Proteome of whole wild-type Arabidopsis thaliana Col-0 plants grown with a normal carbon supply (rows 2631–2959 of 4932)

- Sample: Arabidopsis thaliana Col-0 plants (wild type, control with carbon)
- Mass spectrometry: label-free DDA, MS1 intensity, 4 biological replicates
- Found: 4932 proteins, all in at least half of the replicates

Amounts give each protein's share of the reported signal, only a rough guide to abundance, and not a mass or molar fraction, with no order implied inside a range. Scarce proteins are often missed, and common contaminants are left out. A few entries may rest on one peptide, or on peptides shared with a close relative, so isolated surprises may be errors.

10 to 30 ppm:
- AAC2 ADP,ATP carrier protein 2, mitochondrial
- AAP19-1 AP-1 complex subunit sigma-1
- ABF3 ABSCISIC ACID-INSENSITIVE 5-like protein 6
- ACT11 Actin-11
- ADF10 Actin-depolymerizing factor 10
- ADT3 Arogenate dehydratase 3, chloroplastic
- AIG2A Protein AIG2 A
- AIG2C Protein AIG2 C
- AIG2LC AIG2-like protein C
- AKR4C9 NADPH-dependent aldo-keto reductase, chloroplastic
- ALAAT2 Alanine aminotransferase 2, mitochondrial
- ALDH3F1 Aldehyde dehydrogenase family 3 member F1
- ALY4 THO complex subunit 4D
- AP2M AP-2 complex subunit mu
- APG3 Peptide chain release factor APG3, chloroplastic
- APL3 Glucose-1-phosphate adenylyltransferase large subunit 3, chloroplastic
- ASA2 Anthranilate synthase alpha subunit 2, chloroplastic
- ASN3 Asparagine synthetase [glutamine-hydrolyzing] 3
- ASP4 Aspartate aminotransferase, cytoplasmic isozyme 2
- At1g02816 Uncharacterized protein
- At1g03350 BSD domain-containing protein
- AT1G04130.1 tetratricopeptide repeat 2
- At1g05720 Selenoprotein F
- At1g09490 NAD-dependent epimerase/dehydratase domain-containing protein
- At1g09870 Multiple inositol polyphosphate phosphatase 1
- At1g10510 embryo defective 2004
- At1g13940 F16A14.15
- At1g14450 NADH dehydrogenase [ubiquinone] 1 beta subcomplex subunit 3-B
- At1g14650 Probable splicing factor 3A subunit 1
- At1g21350 At1g21350
- At1g21630 Arabidopsis thaliana EH domain containing protein 2
- At1g22330 RRM domain-containing protein
- At1g22440 Alcohol dehydrogenase-like 2
- At1g22660 Polynucleotide adenylyltransferase family protein
- At1g24610 (thale cress) hypothetical protein
- At1g26160 5'-deoxynucleotidase
- At1g27030 2-oxoadipate dioxygenase/decarboxylase
- At1g27530 Ubiquitin-fold modifier-conjugating enzyme 1
- At1g28580 GDSL esterase/lipase At1g28580
- At1g28660 GDSL esterase/lipase At1g28660
- At1g28670 GDSL esterase/lipase At1g28670
- At1g32220 Uncharacterized protein At1g32220, chloroplastic
- At1g33780 Electron transporter, putative (DUF179)
- At1g48570 RanBP2-type domain-containing protein
- At1g60770 Large ribosomal subunit protein mL101 (rPPR4)
- At1g60990 Putative transferase At1g60990, chloroplastic
- At1g66130 NAD(P)-binding Rossmann-fold superfamily protein
- At1g68730 DNL-type domain-containing protein
- At1g69510 cAMP-regulated phosphoprotein 19-related protein
- At1g70820 phosphoglucomutase (alpha-D-glucose-1,6-bisphosphate-dependent)
- At1g76810 Translation initiation factor IF-2 like protein
- AT2G03140.12
- At2g04500 Cysteine/Histidine-rich C1 domain family protein
- At2g04650 KONJAC 2
- At2g18990 Thioredoxin domain-containing protein 9 homolog
- At2g19790 AP-4 complex subunit sigma
- At2g19870 rRNA methyltransferase 1, mitochondrial
- At2g20280 Zinc finger CCCH domain-containing protein 21
- At2g23820 5'-deoxynucleotidase
- At2g25430 Putative clathrin assembly protein At2g25430
- At2g26370 At2g26370
- At2g29670 Uncharacterized protein At2g29670
- AT2G32090.1 Glyoxalase I-Like
- At2g33840 Tyrosine--tRNA ligase 1, cytoplasmic
- At2g34520 mitochondrial ribosomal protein S14
- At2g34970 Translation initiation factor eIF2B subunit epsilon
- At2g35605 (thale cress) hypothetical protein
- At2g37020 Translin family protein
- At2g37230 Large ribosomal subunit protein mL102 (rPPR5)
- At2g47250 Probable pre-mRNA-splicing factor ATP-dependent RNA helicase DEAH3
- At3g01590 glucose-6-phosphate 1-epimerase
- At3g02770 Putative 4-hydroxy-4-methyl-2-oxoglutarate aldolase 1
- At3g03070 NADH dehydrogenase [ubiquinone] iron-sulfur protein 6, mitochondrial
- AT3G04260.1 plastid transcriptionally active 3, PIGMENT DEFECTIVE 324
- At3g04780 PITH domain-containing protein At3g04780
- AT3G05000.1
- At3g05500 REF/SRPP-like protein At3g05500
- At3g05600 Epoxide hydrolase 1
- At3g06035 Uncharacterized GPI-anchored protein At3g06035
- At3g06610 DNA-binding enhancer protein-like protein
- At3g07680 Transmembrane emp24 domain-containing protein p24beta2
- At3g09890 (thale cress) hypothetical protein
- At3g12080 embryo defective 2738
- At3g12800 Peroxisomal 2,4-dienoyl-CoA reductase [(3E)-enoyl-CoA-producing]
- AT3G14900.1 EMBRYO DEFECTIVE 3120
- At3g15180 ARM repeat superfamily protein
- At3g15590 Pentatricopeptide repeat-containing protein At3g15590, mitochondrial
- At3g16760 At3g16760
- At3g18940 Uncharacterized protein At3g18940
- At3g19000 2-oxoglutarate (2OG) and Fe(II)-dependent oxygenase superfamily protein
- At3g19430 Late embryogenesis abundant protein-related / LEA protein-like protein
- At3g20230 Ribosomal L18p/L5e family protein
- At3g21540 Putative WD-repeat protein
- At3g22120 cell wall-plasma membrane linker protein
- At3g22845 Transmembrane emp24 domain-containing protein p24beta3
- AT3G23760.1 Transferring glycosyl group transferase
- At3g23900 IMMUNOREGULATORY RNA-BINDING PROTEIN
- At3g25150 AT3g25150/MJL12_9
- At3g26460 Major latex protein-like
- At3g26700 non-specific serine/threonine protein kinase
- At3g47590 Alpha/beta-Hydrolases superfamily protein
- At3g50520 Phosphoglycerate mutase-like protein 4
- AT3G50590.1
- At3g51730 Pulmonary surfactant-associated protein B
- At3g52570 AT3g52570/F22O6_50
- AT3G55200.1 spliceosome-associated protein 130 a, Arabidopsis thaliana spliceosome-associated protein 130 a
- At3g56460 Enoyl reductase (ER) domain-containing protein
- At3g58180 Deoxyhypusine hydroxylase
- AT3G59870.1
- At3g61260 Uncharacterized protein At3g61260
- At3g62110 Polygalacturonase Clade F 10
- At3g63260 non-specific serine/threonine protein kinase
- At4g01700 Glycoside hydrolase family 19 catalytic domain-containing protein
- At4g02340 soluble epoxide hydrolase
- At4g06599 Ubiquitin-like domain-containing CTD phosphatase
- At4g08960 Serine/threonine-protein phosphatase 2A activator
- At4g13440 Calcium-binding EF-hand family protein
- At4g14930 (thale cress) hypothetical protein
- AT4G16330.2
- At4g17260 L-lactate dehydrogenase
- At4g17650 (thale cress) hypothetical protein
- AT4G17720.1 INVOLVED IN rRNA PROCESSING 3, BPA1-Like 1
- At4g20150 Excitatory amino acid transporter
- At4g23620 Ribosomal protein L25/Gln-tRNA synthetase, anti-codon-binding domain-containing protein
- At4g23730 glucose-6-phosphate 1-epimerase
- At4g26910 Dihydrolipoyllysine-residue succinyltransferase component of 2-oxoglutarate dehydrogenase complex 2, mitochondrial
- At4g27640 importin-beta 4
- At4g28706 PfkB-like carbohydrate kinase family protein
- At4g29270 Acid phosphatase
- At4g31140 Glucan endo-1,3-beta-glucosidase 5
- At4g31340 Uncharacterized protein At4g31340
- At4g32050 Neurochondrin family protein
- At4g33540 Metallo-beta-lactamase family protein
- At4g34412 At4g34412
- AT4G34930.1
- At4g35360 Pantothenate kinase
- At4g38890 tRNA-dihydrouridine(47) synthase [NAD(P)(+)]-like
- At4g39680 SAP domain-containing protein
- At5g01750 Protein LURP-one-related 15
- At5g02740 Uncharacterized protein At5g02740
- At5g02940 Putative ion channel POLLUX-like 1
- At5g04710 M18 aspartyl aminopeptidase2
- At5g08100 Isoaspartyl peptidase/L-asparaginase 1
- At5g10460 At5g10460
- At5g12240 unknown protein
- At5g15980 Small ribosomal subunit protein mS81 (rPPR8)
- At5g16040 At5g16040
- AT5G16280.1
- At5g18230 Uncharacterized protein At5g18230
- At5g19150 ATP-dependent (S)-NAD(P)H-hydrate dehydratase
- At5g19680 Protein phosphatase 1 regulatory inhibitor subunit PPP1R7 homolog
- At5g21105 L-ascorbate oxidase
- At5g24165 (thale cress) hypothetical protein
- At5g25940 Nodulin-like protein
- At5g38460 Probable dolichyl pyrophosphate Man9GlcNAc2 alpha-1,3-glucosyltransferase
- At5g45720 Protein STICHEL-like 4
- At5g50680 SUMO activating enzyme 1B, ARABIDOPSIS THALIANA SUMO ACTIVATING ENZYME 1B
- At5g52190 At5g52190
- At5g52960 (thale cress) hypothetical protein
- At5g56260 Putative 4-hydroxy-4-methyl-2-oxoglutarate aldolase 3
- At5g58030 Trafficking protein particle complex subunit
- AT5G59840.1
- At5g64270 Nuclear protein-like
- At5g65950 Response to Oligogalacturonide-2
- ATG3 Autophagy-related protein 3
- ATG7 Ubiquitin-like modifier-activating enzyme atg7
- ATG8A Autophagy-related protein 8a
- ATS3A Embryo-specific protein ATS3A
- BAHD1 BAHD acyltransferase At5g47980
- BCE2 Lipoamide acyltransferase component of branched-chain alpha-keto acid dehydrogenase complex, mitochondrial
- BETAA-AD Beta-adaptin-like protein A
- BGAL4 Beta-galactosidase 4
- BGAL8 Beta-galactosidase 8
- CATHB2 Cathepsin B-like protease 2
- CBF5 H/ACA ribonucleoprotein complex subunit 4
- CCR4-6 Carbon catabolite repressor protein 4 homolog 6
- CGR2 Probable pectin methylesterase CGR2
- CID10 Polyadenylate-binding protein-interacting protein 10
- CITRX Thioredoxin-like protein CITRX, chloroplastic
- CKA1 Casein kinase II subunit alpha-1
- CKL5 Casein kinase 1-like protein 5
- CLB Calcium-dependent lipid-binding protein
- CLH1 Chlorophyllase-1
- CM1 Chorismate mutase 1, chloroplastic
- CML27 Probable calcium-binding protein CML27
- COPT5 Copper transporter 5
- CPK5 Calcium-dependent protein kinase 5
- CRR41 Protein CHLORORESPIRATORY REDUCTION 41, chloroplastic
- CSY2 Citrate synthase 2, peroxisomal
- CUL4 Cullin-4
- CYP71 Peptidyl-prolyl cis-trans isomerase CYP71
- CYP71B7 Cytochrome P450 71B7
- CYP79F1 Dihomomethionine N-hydroxylase
- D2HGDH D-2-hydroxyglutarate dehydrogenase, mitochondrial
- DIR13 Dirigent protein 13
- DRG3 Developmentally-regulated G-protein 3
- ECH Golgi apparatus membrane protein-like protein ECHIDNA
- EIF2A Eukaryotic translation initiation factor 2 subunit alpha
- EMB1187 Probable ethanolamine kinase
- ETFB Electron transfer flavoprotein subunit beta, mitochondrial
- FDC2 Ferredoxin C 2, chloroplastic
- FER Receptor-like protein kinase FERONIA
- FIM5 Fimbrin-5
- FKBP16-1 Peptidyl-prolyl cis-trans isomerase FKBP16-1, chloroplastic
- FLS1 Flavonol synthase/flavanone 3-hydroxylase
- FMOGS-OX5 Flavin-containing monooxygenase FMO GS-OX5
- FTIP4 FT-interacting protein 4
- FTRA1 Ferredoxin-thioredoxin reductase subunit A1, chloroplastic
- FTSH12 ATP-dependent zinc metalloprotease FTSH 12, chloroplastic
- GAUT9 Probable galacturonosyltransferase 9
- GC5 Golgin candidate 5
- GEM GLABRA2 expression modulator
- GGCT2;3 Gamma-glutamylcyclotransferase 2-3
- GGT3 Glutathione hydrolase 3
- GPP1 (DL)-glycerol-3-phosphatase 1, mitochondrial
- GYRA DNA gyrase subunit A, chloroplastic/mitochondrial
- HCF244 Protein HIGH CHLOROPHYLL FLUORESCENCE PHENOTYPE 244, chloroplastic
- HDA6 Histone deacetylase 6
- HDT1 Histone deacetylase HDT1
- HGO Homogentisate 1,2-dioxygenase
- HNL Alpha-hydroxynitrile lyase
- HP30-1 Chloroplastic import inner membrane translocase subunit HP30-1
- IBR3 Probable acyl-CoA dehydrogenase IBR3
- ICDH Peroxisomal isocitrate dehydrogenase [NADP]
- ICP55 Intermediate cleaving peptidase 55, mitochondrial
- IPMS2 2-isopropylmalate synthase 2, chloroplastic
- KDSA2 2-dehydro-3-deoxyphosphooctonate aldolase 2
- KEA2 K(+) efflux antiporter 2, chloroplastic
- KLCR1 Protein KINESIN LIGHT CHAIN-RELATED 1
- LSG1-2 GTPase LSG1-2
- LSM8 Sm-like protein LSM8
- LTPG11 Non-specific lipid transfer protein GPI-anchored 11
- MAP65-1 65-kDa microtubule-associated protein 1
- MBF1A Multiprotein-bridging factor 1a
- MBS2 Protein METHYLENE BLUE SENSITIVITY 2
- Mge1 GrpE protein homolog 1, mitochondrial
- MMS19 MMS19 nucleotide excision repair protein homolog
- MORF6 Multiple organellar RNA editing factor 6, mitochondrial
- MOS14 Transportin MOS14
- MPC1 Mitochondrial pyruvate carrier 1
- MPK3 Mitogen-activated protein kinase 3
- MS3 5-methyltetrahydropteroyltriglutamate--homocysteine methyltransferase 3, chloroplastic
- MSBP1 Membrane steroid-binding protein 1
- MTV1 Protein MODIFIED TRANSPORT TO THE VACUOLE 1
- NDC1 Alternative NAD(P)H-ubiquinone oxidoreductase C1, chloroplastic/mitochondrial
- ndhI NAD(P)H-quinone oxidoreductase subunit I, chloroplastic
- NIFU2 NifU-like protein 2, chloroplastic
- NIFU5 NifU-like protein 5, mitochondrial
- NLP2 Deaminated glutathione amidase, chloroplastic/cytosolic
- NRPA1 DNA-directed RNA polymerase I subunit 1
- NRPB2 DNA-directed RNA polymerase II subunit 2
- NRPB3 DNA-directed RNA polymerases II, IV and V subunit 3
- NTR1 Thioredoxin reductase 1, mitochondrial
- OTU1 OVARIAN TUMOR DOMAIN-containing deubiquitinating enzyme 1
- OVA4 Tryptophan--tRNA ligase, chloroplastic/mitochondrial
- PAB Protein IN CHLOROPLAST ATPASE BIOGENESIS, chloroplastic
- PAP4 Purple acid phosphatase 4
- PCO3 Plant cysteine oxidase 3
- PDE338 Protein PIGMENT DEFECTIVE 338, chloroplastic
- PDF1B Peptide deformylase 1B, chloroplastic/mitochondrial
- PDX2 Probable pyridoxal 5'-phosphate synthase subunit PDX2
- PER3 Peroxidase 3
- PER71 Peroxidase 71
- PIFI Protein POST-ILLUMINATION CHLOROPHYLL FLUORESCENCE INCREASE, chloroplastic
- PIP1.4 Probable aquaporin PIP1-4
- PLC7 Phosphoinositide phospholipase C 7
- PLDDELTA Phospholipase D delta
- PMAT1 Phenolic glucoside malonyltransferase 1
- PME44 Probable pectinesterase/pectinesterase inhibitor 44
- PP2AB2 Serine/threonine protein phosphatase 2A 55 kDa regulatory subunit B beta isoform
- PRA1B1 PRA1 family protein B1
- PSAE1 Photosystem I reaction center subunit IV A, chloroplastic
- PSL4 Glucosidase 2 subunit beta
- PTAC2 Pentatricopeptide repeat-containing protein At1g74850, chloroplastic
- PTAC6 PLASTID TRANSCRIPTIONALLY ACTIVE protein 6, chloroplastic
- PUMY Pseudouridine-5'-phosphate glycosidase
- PUX1 Plant UBX domain-containing protein 1
- PUX8 Plant UBX domain-containing protein 8
- RABA1A Ras-related protein RABA1a
- RABD2A Ras-related protein RABD2a
- RAD23A Probable ubiquitin receptor RAD23a
- RECA DNA repair protein recA homolog 1, chloroplastic
- RFC3 Protein REGULATOR OF FATTY ACID COMPOSITION 3, chloroplastic
- RH11 DEAD-box ATP-dependent RNA helicase 11
- RH39 DEAD-box ATP-dependent RNA helicase 39
- RPL12C Large ribosomal subunit protein uL11x
- RPL26B Large ribosomal subunit protein uL24y
- RPL27AC Large ribosomal subunit protein uL15x
- rpoB DNA-directed RNA polymerase subunit beta
- rpoC2 DNA-directed RNA polymerase subunit beta''
- RPS2D Small ribosomal subunit protein uS5w
- RZ1A Glycine-rich RNA-binding protein RZ1A
- SCPL50 Serine carboxypeptidase-like 50
- SEC23A Protein transport protein SEC23 A
- SMD1B Small nuclear ribonucleoprotein SmD1b
- SOT12 Cytosolic sulfotransferase 12
- SPMS Spermine synthase
- SRP9 Signal recognition particle 9 kDa protein
- STR4 Rhodanese-like domain-containing protein 4, chloroplastic
- SUS4 Sucrose synthase 4
- SYCO Cysteine--tRNA ligase, chloroplastic/mitochondrial
- SYP71 Syntaxin-71
- TADA tRNA(adenine(34)) deaminase, chloroplastic
- TENA_E Bifunctional TENA-E protein
- TIM44-2 Mitochondrial import inner membrane translocase subunit TIM44-2
- TKPR2 Tetraketide alpha-pyrone reductase 2
- TL20.3 Thylakoid lumenal protein TL20.3, chloroplastic
- TOC33 Translocase of chloroplast 33, chloroplastic
- TOM2AH2 Tetraspanin-18
- TTM3 Triphosphate tunnel metalloenzyme 3
- TUBG1 Tubulin gamma-1 chain
- UAH Ureidoglycolate hydrolase
- UBA2A UBP1-associated protein 2A
- UGT71B5 UDP-glycosyltransferase 71B5
- UGT71C5 UDP-glycosyltransferase 71C5
- UGT73B2 UDP-glucosyl transferase 73B2
- UGT76C5 UDP-glycosyltransferase 76C5
- VOZ2 Transcription factor VOZ2
- VTC4 Inositol-phosphate phosphatase
- WLIM1 LIM domain-containing protein WLIM1
- ZEU1 Thymidylate kinase
- ZFWD2 Zinc finger CCCH domain-containing protein 63

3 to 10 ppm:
- At1g16870 Small ribosomal subunit protein mS29
- At5g42100 Glucan endo-1,3-beta-glucosidase 10
- BGAL10 Beta-galactosidase 10
- ELP2 Elongator complex protein 2
- ndhH NAD(P)H-quinone oxidoreductase subunit H, chloroplastic
- PER42 Peroxidase 42
- SAT3 Serine acetyltransferase 3, mitochondrial